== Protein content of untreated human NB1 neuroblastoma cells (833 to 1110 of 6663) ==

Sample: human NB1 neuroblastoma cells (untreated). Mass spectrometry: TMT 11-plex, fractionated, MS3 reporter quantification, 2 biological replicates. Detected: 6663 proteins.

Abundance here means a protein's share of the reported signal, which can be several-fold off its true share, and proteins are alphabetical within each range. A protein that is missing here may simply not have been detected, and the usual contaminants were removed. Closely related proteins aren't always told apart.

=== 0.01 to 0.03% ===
• AARS2 (Alanine--tRNA ligase, mitochondrial) [Q5JTZ9]
• ABCB6 (ATP-binding cassette sub-family B member 6) [Q9NP58]
• ABCC1 (Multidrug resistance-associated protein 1) [P33527]
• ABCC4 (ATP-binding cassette sub-family C member 4) [O15439]
• ACAD9 (Complex I assembly factor ACAD9, mitochondrial) [Q9H845]
• ACOT7 (Cytosolic acyl coenzyme A thioester hydrolase) [O00154]
• ACTR2 (Actin-related protein 2) [P61160]
• ACY1 (Aminoacylase-1) [Q03154]
• ADD1 (Alpha-adducin) [P35611]
• ADH5 (Alcohol dehydrogenase class-3) [P11766]
• AFDN (Afadin) [P55196]
• AGK (Acylglycerol kinase, mitochondrial) [Q53H12]
• AIMP1 (Aminoacyl tRNA synthase complex-interacting multifunctional protein 1) [Q12904]
• AK3 (GTP:AMP phosphotransferase AK3, mitochondrial) [Q9UIJ7]
• ALYREF (THO complex subunit 4) [Q86V81]
• ANLN (Anillin) [Q9NQW6]
• AP1M1 (AP-1 complex subunit mu-1) [Q9BXS5]
• AP2A2 (AP-2 complex subunit alpha-2) [O94973]
• APEH (Acylamino-acid-releasing enzyme) [P13798]
• ARF3 (ADP-ribosylation factor 3) [P61204]
• ARHGAP5 (Rho GTPase-activating protein 5) [Q13017]
• ARHGDIA (Rho GDP-dissociation inhibitor 1) [P52565]
• ARHGEF11 (Rho guanine nucleotide exchange factor 11) [O15085]
• ARHGEF2 (Rho guanine nucleotide exchange factor 2) [Q92974]
• ARVCF (Splicing regulator ARVCF) [O00192]
• ASAH1 (Acid ceramidase) [Q13510]
• ATL1 (Atlastin-1) [Q8WXF7]
• ATL3 (Atlastin-3) [Q6DD88]
• ATP2C1 (Calcium-transporting ATPase type 2C member 1) [P98194]
• ATP6V1C1 (V-type proton ATPase subunit C 1) [P21283]
• BAG3 (BAG family molecular chaperone regulator 3) [O95817]
• BAZ1A (Bromodomain adjacent to zinc finger domain protein 1A) [Q9NRL2]
• BPNT1 (3'(2'),5'-bisphosphate nucleotidase 1) [O95861]
• BSG (Basigin) [P35613]
• BTAF1 (TATA-binding protein-associated factor 172) [O14981]
• CALU (Calumenin) [O43852]
• CAMK4 (Calcium/calmodulin-dependent protein kinase type IV) [Q16566]
• CAPRIN1 (Caprin-1) [Q14444]
• CAPZA1 (F-actin-capping protein subunit alpha-1) [P52907]
• CASP3 (Caspase-3) [P42574]
• CAT (Catalase) [P04040]
• CBR1 (Carbonyl reductase [NADPH] 1) [P16152]
• CCDC47 (PAT complex subunit CCDC47) [Q96A33]
• CCDC6 (Coiled-coil domain-containing protein 6) [Q16204]
• CDC42 (Cell division control protein 42 homolog) [P60953]
• CDC73 (Parafibromin) [Q6P1J9]
• CDK6 (Cyclin-dependent kinase 6) [Q00534]
• CDKN2AIP (CDKN2A-interacting protein) [Q9NXV6]
• CHCHD3 (MICOS complex subunit MIC19) [Q9NX63]
• CHGB (Secretogranin-1) [P05060]
• CIAPIN1 (Anamorsin) [Q6FI81]
• CLPTM1 (Putative lipid scramblase CLPTM1) [O96005]
• CNDP2 (Cytosolic non-specific dipeptidase) [Q96KP4]
• CNPY3 (Protein canopy homolog 3) [Q9BT09]
• COPS3 (COP9 signalosome complex subunit 3) [Q9UNS2]
• COPS5 (COP9 signalosome complex subunit 5) [Q92905]
• CORO1B (Coronin-1B) [Q9BR76]
• CPD (Carboxypeptidase D) [O75976]
• CPSF1 (Cleavage and polyadenylation specificity factor subunit 1) [Q10570]
• CRKL (Crk-like protein) [P46109]
• CRNKL1 (Crooked neck-like protein 1) [Q9BZJ0]
• CUL4A (Cullin-4A) [Q13619]
• CUL5 (Cullin-5) [Q93034]
• CYB5R1 (NADH-cytochrome b5 reductase 1) [Q9UHQ9]
• CYP51A1 (Lanosterol 14-alpha demethylase) [Q16850]
• DDR2 (Discoidin domain-containing receptor 2) [Q16832]
• DDX18 (ATP-dependent RNA helicase DDX18) [Q9NVP1]
• DENND4C (DENN domain-containing protein 4C) [Q5VZ89]
• DHX36 (ATP-dependent DNA/RNA helicase DHX36) [Q9H2U1]
• DIP2B (Disco-interacting protein 2 homolog B) [Q9P265]
• DLAT (Dihydrolipoyllysine-residue acetyltransferase component of pyruvate dehydrogenase complex, mitochondrial) [P10515]
• DLST (Dihydrolipoyllysine-residue succinyltransferase component of 2-oxoglutarate dehydrogenase complex, mitochondrial) [P36957]
• DNAJA2 (DnaJ homolog subfamily A member 2) [O60884]
• DNAJB11 (DnaJ homolog subfamily B member 11) [Q9UBS4]
• DNAJC7 (DnaJ homolog subfamily C member 7) [Q99615]
• DNM1 (Dynamin-1) [Q05193]
• EHBP1 (EH domain-binding protein 1) [Q8NDI1]
• EIF2A (Eukaryotic translation initiation factor 2A) [Q9BY44]
• EIF2B1 (Translation initiation factor eIF2B subunit alpha) [Q14232]
• EIF3F (Eukaryotic translation initiation factor 3 subunit F) [O00303]
• EIF4G3 (Eukaryotic translation initiation factor 4 gamma 3) [O43432]
• ELAVL1 (ELAV-like protein 1) [Q15717]
• ELP1 (Elongator complex protein 1) [O95163]
• ERP44 (Endoplasmic reticulum resident protein 44) [Q9BS26]
• ETF1 (Eukaryotic peptide chain release factor subunit 1) [P62495]
• ETFB (Electron transfer flavoprotein subunit beta) [P38117]
• EWSR1 (RNA-binding protein EWS) [Q01844]
• EXOC4 (Exocyst complex component 4) [Q96A65]
• EXOSC10 (Exosome complex component 10) [Q01780]
• FBL (rRNA 2'-O-methyltransferase fibrillarin) [P22087]
• FHOD1 (FH1/FH2 domain-containing protein 1) [Q9Y613]
• FRYL (Protein furry homolog-like) [O94915]
• FXR1 (RNA-binding protein FXR1) [P51114]
• GAA (Lysosomal alpha-glucosidase) [P10253]
• GAK (Cyclin-G-associated kinase) [O14976]
• GATAD2B (Transcriptional repressor p66-beta) [Q8WXI9]
• GATD3 (Glutamine amidotransferase-like class 1 domain-containing protein 3, mitochondrial) [P0DPI2]
• GBF1 (Golgi-specific brefeldin A-resistance guanine nucleotide exchange factor 1) [Q92538]
• GET3 (ATPase GET3) [O43681]
• GFM1 (Elongation factor G, mitochondrial) [Q96RP9]
• GFM2 (Ribosome-releasing factor 2, mitochondrial) [Q969S9]
• GIGYF2 (GRB10-interacting GYF protein 2) [Q6Y7W6]
• GLO1 (Lactoylglutathione lyase) [Q04760]
• GNA13 (Guanine nucleotide-binding protein subunit alpha-13) [Q14344]
• GOLIM4 (Golgi integral membrane protein 4) [O00461]
• GOPC (Golgi-associated PDZ and coiled-coil motif-containing protein) [Q9HD26]
• GPD2 (Glycerol-3-phosphate dehydrogenase, mitochondrial) [P43304]
• GPS1 (COP9 signalosome complex subunit 1) [Q13098]
• GRHPR (Glyoxylate reductase/hydroxypyruvate reductase) [Q9UBQ7]
• GSR (Glutathione reductase, mitochondrial) [P00390]
• GSS (Glutathione synthetase) [P48637]
• GTF3C4 (General transcription factor 3C polypeptide 4) [Q9UKN8]
• H1-0 (Histone H1.0) [P07305]
• HARS1 (Histidine--tRNA ligase, cytoplasmic) [P12081]
• HDAC2 (Histone deacetylase 2) [Q92769]
• HIBCH (3-hydroxyisobutyryl-CoA hydrolase, mitochondrial) [Q6NVY1]
• HIP1R (Huntingtin-interacting protein 1-related protein) [O75146]
• HLTF (Helicase-like transcription factor) [Q14527]
• HMOX2 (Heme oxygenase 2) [P30519]
• HNRNPA0 (Heterogeneous nuclear ribonucleoprotein A0) [Q13151]
• HSD17B10 (3-hydroxyacyl-CoA dehydrogenase type-2) [Q99714]
• HTT (Huntingtin) [P42858]
• IFT172 (Intraflagellar transport protein 172 homolog) [Q9UG01]
• IQSEC1 (IQ motif and SEC7 domain-containing protein 1) [Q6DN90]
• IRF2BP1 (Interferon regulatory factor 2-binding protein 1) [Q8IU81]
• ITSN1 (Intersectin-1) [Q15811]
• KIF26B (Kinesin-like protein KIF26B) [Q2KJY2]
• KIF4A (Chromosome-associated kinesin KIF4A) [O95239]
• KMT2A (Histone-lysine N-methyltransferase 2A) [Q03164]
• LASP1 (LIM and SH3 domain protein 1) [Q14847]
• LRP1 (Prolow-density lipoprotein receptor-related protein 1) [Q07954]
• LRRC47 (Leucine-rich repeat-containing protein 47) [Q8N1G4]
• LRRC59 (Leucine-rich repeat-containing protein 59) [Q96AG4]
• LTA4H (Leukotriene A-4 hydrolase) [P09960]
• LUC7L3 (Luc7-like protein 3) [O95232]
• MAFG (Transcription factor MafG) [O15525]
• MAP2K6 (Dual specificity mitogen-activated protein kinase kinase 6) [P52564]
• MAPK8IP3 (C-Jun-amino-terminal kinase-interacting protein 3) [Q9UPT6]
• MMUT (Methylmalonyl-CoA mutase, mitochondrial) [P22033]
• MOGS (Mannosyl-oligosaccharide glucosidase) [Q13724]
• MORC2 (ATPase MORC2) [Q9Y6X9]
• MPRIP (Myosin phosphatase Rho-interacting protein) [Q6WCQ1]
• MRE11 (Double-strand break repair protein MRE11) [P49959]
• MRPL11 (Large ribosomal subunit protein uL11m) [Q9Y3B7]
• MSH6 (DNA mismatch repair protein Msh6) [P52701]
• MTA1 (Metastasis-associated protein MTA1) [Q13330]
• MYBBP1A (Myb-binding protein 1A) [Q9BQG0]
• MYO1C (Unconventional myosin-Ic) [O00159]
• NAA25 (N-alpha-acetyltransferase 25, NatB auxiliary subunit) [Q14CX7]
• NACAD (NAC-alpha domain-containing protein 1) [O15069]
• NAE1 (NEDD8-activating enzyme E1 regulatory subunit) [Q13564]
• NAMPT (Nicotinamide phosphoribosyltransferase) [P43490]
• NARS1 (Asparagine--tRNA ligase, cytoplasmic) [O43776]
• NCAPH (Condensin complex subunit 2) [Q15003]
• NDUFA10 (NADH dehydrogenase [ubiquinone] 1 alpha subcomplex subunit 10, mitochondrial) [O95299]
• NDUFB11 (NADH dehydrogenase [ubiquinone] 1 beta subcomplex subunit 11, mitochondrial) [Q9NX14]
• NDUFV1 (NADH dehydrogenase [ubiquinone] flavoprotein 1, mitochondrial) [P49821]
• NDUFV2 (NADH dehydrogenase [ubiquinone] flavoprotein 2, mitochondrial) [P19404]
• NKRF (NF-kappa-B-repressing factor) [O15226]
• NOL11 (Nucleolar protein 11) [Q9H8H0]
• NSRP1 (Nuclear speckle splicing regulatory protein 1) [Q9H0G5]
• NUCB2 (Nucleobindin-2) [P80303]
• NUDT5 (ADP-sugar pyrophosphatase) [Q9UKK9]
• NUP188 (Nucleoporin NUP188) [Q5SRE5]
• PAFAH1B1 (Platelet-activating factor acetylhydrolase IB subunit beta) [P43034]
• PAFAH1B3 (Platelet-activating factor acetylhydrolase IB subunit alpha1) [Q15102]
• PCCA (Propionyl-CoA carboxylase alpha chain, mitochondrial) [P05165]
• PDHA1 (Pyruvate dehydrogenase E1 component subunit alpha, somatic form, mitochondrial) [P08559]
• PELP1 (Proline-, glutamic acid- and leucine-rich protein 1) [Q8IZL8]
• PES1 (Pescadillo homolog) [O00541]
• PEX19 (Peroxisomal biogenesis factor 19) [P40855]
• PHKB (Phosphorylase b kinase regulatory subunit beta) [Q93100]
• PHYHIPL (Phytanoyl-CoA hydroxylase-interacting protein-like) [Q96FC7]
• PITPNB (Phosphatidylinositol transfer protein beta isoform) [P48739]
• PLCB3 (1-phosphatidylinositol 4,5-bisphosphate phosphodiesterase beta-3) [Q01970]
• PLCB4 (1-phosphatidylinositol 4,5-bisphosphate phosphodiesterase beta-4) [Q15147]
• PLCG1 (1-phosphatidylinositol 4,5-bisphosphate phosphodiesterase gamma-1) [P19174]
• PLXNA4 (Plexin-A4) [Q9HCM2]
• PMPCA (Mitochondrial-processing peptidase subunit alpha) [Q10713]
• PNP (Purine nucleoside phosphorylase) [P00491]
• PNPT1 (Polyribonucleotide nucleotidyltransferase 1, mitochondrial) [Q8TCS8]
• POGLUT2 (Protein O-glucosyltransferase 2) [Q6UW63]
• PPID (Peptidyl-prolyl cis-trans isomerase D) [Q08752]
• PPP6C (Serine/threonine-protein phosphatase 6 catalytic subunit) [O00743]
• PRKAA1 (5'-AMP-activated protein kinase catalytic subunit alpha-1) [Q13131]
• PRPF4 (U4/U6 small nuclear ribonucleoprotein Prp4) [O43172]
• PSMA3 (Proteasome subunit alpha type-3) [P25788]
• PSMA4 (Proteasome subunit alpha type-4) [P25789]
• PSMA5 (Proteasome subunit alpha type-5) [P28066]
• PSMC4 (26S proteasome regulatory subunit 6B) [P43686]
• PSMC5 (26S proteasome regulatory subunit 8) [P62195]
• PSMD13 (26S proteasome non-ATPase regulatory subunit 13) [Q9UNM6]
• PSMD6 (26S proteasome non-ATPase regulatory subunit 6) [Q15008]
• PSME2 (Proteasome activator complex subunit 2) [Q9UL46]
• PSME3 (Proteasome activator complex subunit 3) [P61289]
• PSPC1 (Paraspeckle component 1) [Q8WXF1]
• PTBP1 (Polypyrimidine tract-binding protein 1) [P26599]
• PTGES2 (Prostaglandin E synthase 2) [Q9H7Z7]
• PTPA (Serine/threonine-protein phosphatase 2A activator) [Q15257]
• PTPN1 (Tyrosine-protein phosphatase non-receptor type 1) [P18031]
• PUM3 (Pumilio homolog 3) [Q15397]
• RANBP3 (Ran-binding protein 3) [Q9H6Z4]
• RBM10 (RNA-binding protein 10) [P98175]
• RBM25 (RNA-binding protein 25) [P49756]
• RBM6 (RNA-binding protein 6) [P78332]
• RCC2 (Protein RCC2) [Q9P258]
• RCN2 (Reticulocalbin-2) [Q14257]
• RNF20 (E3 ubiquitin-protein ligase BRE1A) [Q5VTR2]
• RNF214 (RING finger protein 214) [Q8ND24]
• RNPEP (Aminopeptidase B) [Q9H4A4]
• RPAP3 (RNA polymerase II-associated protein 3) [Q9H6T3]
• RPL10 (Large ribosomal subunit protein uL16) [P27635]
• RPL11 (Large ribosomal subunit protein uL5) [P62913]
• RPL13 (Large ribosomal subunit protein eL13) [P26373]
• RPL17 (Large ribosomal subunit protein uL22) [P18621]
• RPL23A (Large ribosomal subunit protein uL23) [P62750]
• RPL24 (Large ribosomal subunit protein eL24) [P83731]
• RPL32 (Large ribosomal subunit protein eL32) [P62910]
• RPL34 (Large ribosomal subunit protein eL34) [P49207]
• RPRD2 (Regulation of nuclear pre-mRNA domain-containing protein 2) [Q5VT52]
• RPS8 (Small ribosomal subunit protein eS8) [P62241]
• RPS9 (Small ribosomal subunit protein uS4) [P46781]
• RTN3 (Reticulon-3) [O95197]
• RUFY2 (RUN and FYVE domain-containing protein 2) [Q8WXA3]
• SAFB2 (Scaffold attachment factor B2) [Q14151]
• SARS1 (Serine--tRNA ligase, cytoplasmic) [P49591]
• SARS2 (Serine--tRNA ligase, mitochondrial) [Q9NP81]
• SART1 (U4/U6.U5 tri-snRNP-associated protein 1) [O43290]
• SCFD1 (Sec1 family domain-containing protein 1) [Q8WVM8]
• SEC16A (Protein transport protein Sec16A) [O15027]
• SEC24C (Protein transport protein Sec24C) [P53992]
• SELENBP1 (Methanethiol oxidase) [Q13228]
• SH3BP4 (SH3 domain-binding protein 4) [Q9P0V3]
• SIN3A (Paired amphipathic helix protein Sin3a) [Q96ST3]
• SLC25A3 (Solute carrier family 25 member 3) [Q00325]
• SLC27A4 (Long-chain fatty acid transport protein 4) [Q6P1M0]
• SMARCA1 (SWI/SNF-related matrix-associated actin-dependent regulator of chromatin subfamily A member 1) [P28370]
• SMARCC2 (SWI/SNF complex subunit SMARCC2) [Q8TAQ2]
• SNRPD2 (Small nuclear ribonucleoprotein Sm D2) [P62316]
• SNX1 (Sorting nexin-1) [Q13596]
• SNX2 (Sorting nexin-2) [O60749]
• SOD1 (Superoxide dismutase [Cu-Zn]) [P00441]
• SPECC1L (Cytospin-A) [Q69YQ0]
• STMN1 (Stathmin) [P16949]
• SUCLG1 (Succinate--CoA ligase [ADP/GDP-forming] subunit alpha, mitochondrial) [P53597]
• SUCLG2 (Succinate--CoA ligase [GDP-forming] subunit beta, mitochondrial) [Q96I99]
• SUN1 (SUN domain-containing protein 1) [O94901]
• SYMPK (Symplekin) [Q92797]
• SYNE1 (Nesprin-1) [Q8NF91]
• TAOK1 (Serine/threonine-protein kinase TAO1) [Q7L7X3]
• TBCD (Tubulin-specific chaperone D) [Q9BTW9]
• TENM4 (Teneurin-4) [Q6N022]
• THOP1 (Thimet oligopeptidase) [P52888]
• THYN1 (Thymocyte nuclear protein 1) [Q9P016]
• TIMM44 (Mitochondrial import inner membrane translocase subunit TIM44) [O43615]
• TMEM87A (Transmembrane protein 87A) [Q8NBN3]
• TMOD1 (Tropomodulin-1) [P28289]
• TNPO1 (Transportin-1) [Q92973]
• TOMM40 (Mitochondrial import receptor subunit TOM40 homolog) [O96008]
• TPT1 (Translationally-controlled tumor protein) [P13693]
• TRIP12 (E3 ubiquitin-protein ligase TRIP12) [Q14669]
• TRNT1 (CCA tRNA nucleotidyltransferase 1, mitochondrial) [Q96Q11]
• TSFM (Elongation factor Ts, mitochondrial) [P43897]
• TSNAX (Translin-associated protein X) [Q99598]
• TXLNA (Alpha-taxilin) [P40222]
• U2AF2 (Splicing factor U2AF 65 kDa subunit) [P26368]
• U2SURP (U2 snRNP-associated SURP motif-containing protein) [O15042]
• UBE3A (Ubiquitin-protein ligase E3A) [Q05086]
• UBR1 (E3 ubiquitin-protein ligase UBR1) [Q8IWV7]
• UGDH (UDP-glucose 6-dehydrogenase) [O60701]
• UNC45A (Protein unc-45 homolog A) [Q9H3U1]
• UNC5B (Netrin receptor UNC5B) [Q8IZJ1]
• UTP20 (Small subunit processome component 20 homolog) [O75691]
• VPS29 (Vacuolar protein sorting-associated protein 29) [Q9UBQ0]
• WDR3 (WD repeat-containing protein 3) [Q9UNX4]
• XAB2 (Pre-mRNA-splicing factor SYF1) [Q9HCS7]
• XRN2 (5'-3' exoribonuclease 2) [Q9H0D6]
• ZMPSTE24 (CAAX prenyl protease 1 homolog) [O75844]